# Q8SCR2, PHIKZ250, Pseudomonas phage phiKZ

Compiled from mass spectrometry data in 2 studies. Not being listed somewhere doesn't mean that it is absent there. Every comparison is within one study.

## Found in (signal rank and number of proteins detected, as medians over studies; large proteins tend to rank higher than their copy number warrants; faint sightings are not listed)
  cultured cells (Pseudomonas aeruginosa with Pseudomonas phage phiKZ)	rank 890 of 3000 (2 studies, 830 to 950)
  cultured cells	rank 1700 of 3300 (1 study)

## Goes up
  Pseudomonas aeruginosa cells grown in culture | phiKZ infection (5 min) vs uninfected, without Juk | 4.8-fold (n=3)

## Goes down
  Pseudomonas aeruginosa cells grown in culture | Juk-expressing vs Juk-lacking cells, both infected with phiKZ for 5 min | 3.3-fold (n=3)